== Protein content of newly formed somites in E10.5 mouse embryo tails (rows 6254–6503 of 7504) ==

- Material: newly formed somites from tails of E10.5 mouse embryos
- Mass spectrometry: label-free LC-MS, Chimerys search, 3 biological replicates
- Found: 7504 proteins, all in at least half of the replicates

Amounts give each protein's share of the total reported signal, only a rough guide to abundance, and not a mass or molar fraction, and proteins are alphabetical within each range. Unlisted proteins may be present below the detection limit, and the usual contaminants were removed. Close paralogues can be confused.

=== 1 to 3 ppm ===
gene_name	protein_id	name
2310022A10Rik	G5E8E3	RIKEN cDNA 2310022A10 gene
Abcc1	O35379	Multidrug resistance-associated protein 1
Abhd13	Q80UX8	Protein ABHD13
Abhd14a	E9Q136	Protein ABHD14A
Acox3	Q9EPL9	Peroxisomal acyl-coenzyme A oxidase 3
Acvr1	P37172	Activin receptor type-1
Adck1	Q9D0L4	AarF domain-containing protein kinase 1
Akap5	H3BIV5	A-kinase anchor protein 5
Alas1	Q8VC19	5-aminolevulinate synthase, non-specific, mitochondrial
Alg8	Q3URN2	Alpha-1,3-glucosyltransferase
Amd2	D3Z6H8	S-adenosylmethionine decarboxylase proenzyme 2
Apbb2	Q9DBR4	Amyloid beta precursor protein binding family B member 2
Arap3	Q8R5G7	Arf-GAP with Rho-GAP domain, ANK repeat and PH domain-containing protein 3
Arhgap18	Q8K0Q5	Rho GTPase-activating protein 18
Arhgef10	Q3UGZ6	Putative uncharacterized protein
Arhgef18	Q6P9R4	Rho guanine nucleotide exchange factor 18
Arsb	A0A0R4J138	Arylsulfatase B
Aspm	Q8CJ27	Abnormal spindle-like microcephaly-associated protein homolog
Auh	A0A0R4J023	Methylglutaconyl-CoA hydratase, mitochondrial
Aup1	Q3U3K9	Ancient ubiquitous protein 1
B3gat3	P58158	Galactosylgalactosylxylosylprotein 3-beta-glucuronosyltransferase 3
Bloc1s4	Q8VED2	Biogenesis of lysosome-related organelles complex 1 subunit 4
Brms1	Q547N0	BRMS1
Brwd1	E9Q2N1	Bromodomain and WD repeat-containing protein 1
Camlg	P49070	Guided entry of tail-anchored proteins factor CAMLG
Cars	Q7TNP6	Cars protein
Cbr3	Q8K354	Carbonyl reductase [NADPH] 3
Ccdc127	Q3TC33	Coiled-coil domain-containing protein 127
Ccdc91	Q0P6I6	Coiled-coil domain containing 91
Cdc7	Q9Z0H0	Cell division cycle 7-related protein kinase
Cdt1	Q8R4E9	DNA replication factor Cdt1
Cebpzos	Q8BTE5	Protein CEBPZOS
Cenpa	O35216	Histone H3-like centromeric protein A
Cenpq	A0A1I7Q4A6	Centromere protein Q
Cep57	Q8CEE0	Centrosomal protein of 57 kDa
Cers6	H3BL08	Ceramide synthase 6
Chchd7	Q8K2Q5	Coiled-coil-helix-coiled-coil-helix domain-containing protein 7
Chfr	Q810L3	E3 ubiquitin-protein ligase CHFR
Cntrl	A2AL36	Centriolin
Col1a2	Q3TU64	Putative uncharacterized protein
Commd4	Q9CQ02	COMM domain-containing protein 4
Comtd1	Q8BIG7	Catechol O-methyltransferase domain-containing protein 1
Cplx2	P84086	Complexin-2
Cramp1	Q6PG95	Protein cramped-like
Ctdsp1	Q5I0X8	CTD (Carboxy-terminal domain, RNA polymerase II, polypeptide A) small phosphatase 1
Cxxc5	Q91WA4	CXXC-type zinc finger protein 5
Daglb	Q91WC9	Diacylglycerol lipase-beta
Dgcr6	D3YUN0	Protein DGCR6
Dhdh	Q8K0E9	Dhdh protein
Dlg5	E9Q9R9	Disks large homolog 5
Dll1	Q61483	Delta-like protein 1
Dll3	O88516	Delta-like protein 3
Dok1	P97465	Docking protein 1
Dpy19l1	A6X919	Protein C-mannosyl-transferase DPY19L1
Ecm1	Q3TDX7	Extracellular matrix protein 1
Efr3a	A0A1D5RLL3	Protein EFR3 homolog A
Egfr	Q01279	Epidermal growth factor receptor
Eif2s3y	Q9Z0N2	Eukaryotic translation initiation factor 2 subunit 3, Y-linked
Entpd6	Q3U0P5	Ectonucleoside triphosphate diphosphohydrolase 6
Erv3	Q9DAX3	Endogenous retroviral sequence 3
Exd2	Q3UIJ1	Putative uncharacterized protein
Fam120b	Q6RI63	Constitutive coactivator of peroxisome proliferator-activated receptor gamma
Fam234a	Q8C0Z1	Protein FAM234A
Fam98c	E9PYD1	Family with sequence similarity 98, member C
Farp2	D3Z4C0	FERM, RhoGEF and pleckstrin domain-containing protein 2
Fbxl12	A0A0R4J1W2	F-box and leucine-rich repeat protein 12, isoform CRA_b
Fbxo42	Q6PDJ6	F-box only protein 42
Fbxo5	Q7TSG3	F-box only protein 5
Fchsd2	Q3USJ8	F-BAR and double SH3 domains protein 2
Fermt3	Q8K1B8	Fermitin family homolog 3
Fhip1b	A0A1C7CYU5	FTS and Hook-interacting protein
Flywch2	D6RJ61	FLYWCH family member 2
Fzd6	Q61089	Frizzled-6
Gm14326	A2BFG5	Predicted gene 14326
Gmnn	O88513	Geminin
Gnao1	P18872	Guanine nucleotide-binding protein G(o) subunit alpha
Gpx2	A0A0R4J111	Glutathione peroxidase
Gramd4	Q5U4C7	Gramd4 protein
Gstcd	Q5RL51	Glutathione S-transferase C-terminal domain-containing protein
Gtf2h4	O70422	General transcription factor IIH subunit 4
Hdac8	Q8VH37	Histone deacetylase 8
Hint3	Q9CPS6	Adenosine 5'-monophosphoramidase HINT3
Hip1r	Q6ZQ77	MKIAA0655 protein
Hspb8	Q9JK92	Heat shock protein beta-8
Icmt	Q3U4N2	Protein-S-isoprenylcysteine O-methyltransferase
Ift88	G3X9Z7	Intraflagellar transport 88 homolog (Chlamydomonas)
Kif21b	Q9QXL1	Kinesin-like protein KIF21B
Klhl7	Q8BUL5	Kelch-like protein 7
Kyat1	Q8BTY1	Kynurenine--oxoglutarate transaminase 1
Lamb3	Q61087	Laminin subunit beta-3
Ldlrap1	Q8C142	Low density lipoprotein receptor adapter protein 1
Lig4	Q8BTF7	DNA ligase 4
Lin9	A0A0A6YVZ7	Protein lin-9 homolog
Lmo2	A2BHP3	Rhombotin-2
Lrch4	Q921G6	Leucine-rich repeat and calponin homology domain-containing protein 4
Lrfn4	Q80XU8	Leucine-rich repeat and fibronectin type-III domain-containing protein 4
Lrrc8a	Q80WG5	Volume-regulated anion channel subunit LRRC8A
Lum	P51885	Lumican
Lztr1	E9PUQ1	Leucine-zipper-like transcriptional regulator 1
Maml2	F6U238	Mastermind-like 2 (Drosophila)
Manea	Q6NXH2	Glycoprotein endo-alpha-1,2-mannosidase
Mapkap1	Q8BKH7	Target of rapamycin complex 2 subunit MAPKAP1
Mark1	C9K101	Non-specific serine/threonine protein kinase
Maskbp3	F6RUI8	Ankyrin repeat and KH domain-containing 1
Mbd2	Q9Z2E1	Methyl-CpG-binding domain protein 2
Mcc	G3UW40	MCG4620, isoform CRA_b
Me1	P06801	NADP-dependent malic enzyme
Micall2	Q3TN34	MICAL-like protein 2
Mideas	E9Q2I4	ELM2 and Myb/SANT-like domain-containing 1
Midn	Q3TPJ7	Midnolin
Mier3	Q3UHF3	Mesoderm induction early response protein 3
Mindy3	Q9CV28	Ubiquitin carboxyl-terminal hydrolase MINDY-3
Mitd1	Q8VDV8	MIT domain-containing protein 1
mKIAA0038	Q80U88	MKIAA0038 protein
Mllt1	Q8CJ76	Leukemia-associated protein MLLT1
Msantd3	Q9CR78	Myb/SANT-like DNA-binding domain-containing protein 3
Mterf2	Q8BKY8	Transcription termination factor 2, mitochondrial
Mtmr6	Q8VE11	Phosphatidylinositol-3,5-bisphosphate 3-phosphatase MTMR6
Mtmr7	Q9Z2C9	Phosphatidylinositol-3-phosphate phosphatase MTMR7
Mtss1	Q6ZQB7	MKIAA0429 protein
Mttp	O08601	Microsomal triglyceride transfer protein large subunit
Naglu	O54752	Naglu
ND2	A0A141CM16	NADH-ubiquinone oxidoreductase chain 2
Necap2	Q3TBZ6	Putative uncharacterized protein
Neurl4	Q5NCX5	Neuralized-like protein 4
Nf2	P46662	Merlin
Nfkbib	Q60778	NF-kappa-B inhibitor beta
Ngfr	Q9Z0W1	Tumor necrosis factor receptor superfamily member 16
Nopchap1	Q9CX66	NOP protein chaperone 1
Odc1	P00860	Ornithine decarboxylase
Ofd1	A2AEG2	Oral-facial-digital syndrome 1 gene homolog (Human)
Olfml3	A0A0R4J086	Olfactomedin-like protein 3
Osbpl2	Q3TDA1	Oxysterol-binding protein
P33monox	Q9DBN4	Putative monooxygenase p33MONOX
Pank1	Q8K4K6	Pantothenate kinase 1
Pank3	Q7M752	Pantothenate kinase 3
Panx1	Q3U181	Pannexin
Pard3b	Q9CSB4	Partitioning defective 3 homolog B
Pcdh1	Q8CFX3	Protocadherin 1
Pcmtd1	Q3TGS5	Protein-L-isoaspartate (D-aspartate) O-methyltransferase domain containing 1
Pdlim3	O70209	PDZ and LIM domain protein 3
Pdpr	Q7TSQ8	Pyruvate dehydrogenase phosphatase regulatory subunit, mitochondrial
Pigb	Q9JJQ0	GPI alpha-1,2-mannosyltransferase 3
Pm20d1	Q8C165	N-fatty-acyl-amino acid synthase/hydrolase PM20D1
Pmm1	O35621	Phosphomannomutase 1
Pomt2	Q8BGQ4	Protein O-mannosyl-transferase 2
Pot1b	H7BX60	Protection of telomeres 1B
Prag1	Q571I4	Inactive tyrosine-protein kinase PRAG1
Prickle1	Q3U5C7	Prickle-like protein 1
Prr11	Q8BHE0	Proline-rich protein 11
Pstk	Q8BP74	L-seryl-tRNA(Sec) kinase
Pten	A0A024QYR9	Mitochondrial PTENalpha
Pttg1	Q9CQJ7	Securin
Pusl1	A2ADA5	tRNA pseudouridine synthase-like 1
Q8BW35	Q8BW35	Acyl-coenzyme A oxidase
Q8C306	Q8C306	Ig-like domain-containing protein
Rab13	Q0PD42	Ras-related protein Rab-13
Rab4a	P56371	Ras-related protein Rab-4A
Rac3	P60764	Ras-related C3 botulinum toxin substrate 3
Ralgapa2	A0A0A0MQD7	Ral GTPase-activating protein subunit alpha-2
Rasa2	Q3U405	Putative uncharacterized protein
Rbck1	Q9WUB0	RanBP-type and C3HC4-type zinc finger-containing protein 1
Rbm4b	Q8VE92	RNA-binding protein 4B
Rcc1l	Q548B0	RCC1-like G exchanging factor-like protein
Reep4	Q8K072	Receptor expression-enhancing protein 4
Rhobtb3	Q9CTN4	Rho-related BTB domain-containing protein 3
Rnaseh1	E9QLN8	Ribonuclease H1
Rnf169	E9Q7F2	E3 ubiquitin-protein ligase RNF169
Rnf185	Q91YT2	E3 ubiquitin-protein ligase RNF185
Rpap2	Q8VC34	Putative RNA polymerase II subunit B1 CTD phosphatase Rpap2
Rps6kb2	Q9Z1M4	Ribosomal protein S6 kinase beta-2
Rragb	Q6NTA4	Ras-related GTP-binding protein B
Rtl8c	Q9D6I0	Cxx1c protein
Rttn	Q8R4Y8	Rotatin
Scube3	Q66PY1	Signal peptide, CUB and EGF-like domain-containing protein 3
Selenos	Q9BCZ4	Selenoprotein S
Sema5b	Q60519	Semaphorin-5B
Serinc3	Q3TWZ3	Putative uncharacterized protein
Serpina6	Q06770	Corticosteroid-binding globulin
Setd6	Q9CWY3	N-lysine methyltransferase SETD6
Ski	B1AUF1	Ski oncogene
Slc20a1	Q61609	Sodium-dependent phosphate transporter 1
Slc25a36	Q922G0	Solute carrier family 25 member 36
Slc30a9	B2RU82	Solute carrier family 30 (Zinc transporter), member 9
Slc35b1	P97858	Solute carrier family 35 member B1
Slc43a3	A2AVZ9	Equilibrative nucleobase transporter 1
Slc8a2	Q8K596	Sodium/calcium exchanger 2
Slc9a3r2	A0A0R4IZX2	Na(+)/H(+) exchange regulatory cofactor NHE-RF
Slit3	B2RX06	Slit homolog 3 (Drosophila)
Smdt1	Q9DB10	Essential MCU regulator, mitochondrial
Smtn	D3Z3Q3	Smoothelin
Snapc2	Q91XA5	snRNA-activating protein complex subunit 2
Sowahc	Q8C0J6	Ankyrin repeat domain-containing protein SOWAHC
Sp2	Q3UTN3	Putative uncharacterized protein
Spata13	E9Q3I3	Spermatogenesis-associated protein 13
Spata5l1	Q3TER3	AAA+ ATPase domain-containing protein
Spats2l	E9PVQ3	SPATS2-like protein
Spns1	Q8R0G7	Protein spinster homolog 1
Sppl2a	Q9JJF9	Signal peptide peptidase-like 2A
Srd5a3	Q9WUP4	Polyprenal reductase
Srgap1	D3YZW1	SLIT-ROBO Rho GTPase-activating protein 1
Ss18l2	Q9D174	SS18-like protein 2
Stard4	Q80SX0	Putative uncharacterized protein
Stat2	Q3UDU1	Signal transducer and activator of transcription
Stk11	Q9WTK7	Serine/threonine-protein kinase STK11
Ston2	E9PXP7	Stonin-2
Stx17	Q9D0I4	Syntaxin-17
Tada1	Q99LM9	Transcriptional adapter 1
Taf3	A2ASY1	TAF3 RNA polymerase II, TATA box binding protein (TBP)-associated factor
Tanc2	A2A690	Protein TANC2
Tapt1	Q4VBD2	Transmembrane anterior posterior transformation protein 1
Tbc1d24	Q3UUG6	TBC1 domain family member 24
Tbx6	P70327	T-box transcription factor TBX6
Tbxt	P20293	T-box transcription factor T
Tcf7	Q00417	Transcription factor 7
Tecpr2	Q6ZQE1	MKIAA0297 protein
Thsd4	Q3UTY6	Thrombospondin type-1 domain-containing protein 4
Timm22	Q9CQ85	Mitochondrial import inner membrane translocase subunit Tim22
Tlcd3a	Q5ND56	TLC domain-containing protein 3A
Tmem126b	Q9D1R1	Complex I assembly factor TMEM126B, mitochondrial
Tmem161a	Q8VCA6	Transmembrane protein 161A
Tmem223	Q9CQE2	Transmembrane protein 223
Tmem63b	Q3TWI9	Mechanosensitive cation channel TMEM63B
Tmsb15l	Q8C0W0	Thymosin beta 15b like
Tmub1	E9QN77	Transmembrane and ubiquitin-like domain-containing protein 1
Trabd	Q99JY4	TraB domain-containing protein
Trim26	J3QN94	Tripartite motif-containing protein 26
Trim3	D3YUY7	Tripartite motif protein 3, isoform CRA_a
Trim37	Q6PCX9	E3 ubiquitin-protein ligase TRIM37
Trim59	Q922Y2	Tripartite motif-containing protein 59
Tstd3	Q9D0B5	Thiosulfate sulfurtransferase/rhodanese-like domain-containing protein 3
Tube1	Q9D6T1	Tubulin epsilon chain
Uckl1	Q91YL3	Uridine-cytidine kinase-like 1
Ulk2	Q3UG39	Putative uncharacterized protein
Uqcc6	Q8BTC1	Ubiquinol-cytochrome c reductase complex assembly factor 6
Utp14b	E9Q9S3	U3 small nucleolar RNA-associated protein 14 homolog B
Vil1	Q62468	Villin-1
Vwf	E9QPU1	von Willebrand factor
Wdfy2	Q8BUB4	WD repeat and FYVE domain-containing protein 2
Wdr13	Q8K412	Memory-related protein
Yju2b	Q9D516	Probable splicing factor YJU2B
Zfp217	Q3U0X6	Zinc finger protein 217
Zfp292	Q9Z2U2	Zinc finger protein 292
Zfp462	B1AWL5	Zinc finger protein 462
Zfp799	Q4VA42	Zinc finger protein 799
Zfp869	Q8C0L3	Uncharacterized protein
Zfp947	Q0VAV0	Predicted gene, EG210853
Znf260	Q62513	Zinc finger protein 260
Znf346	Q9R0B7	Zinc finger protein 346
Zzz3	Q6KAQ7	ZZ-type zinc finger-containing protein 3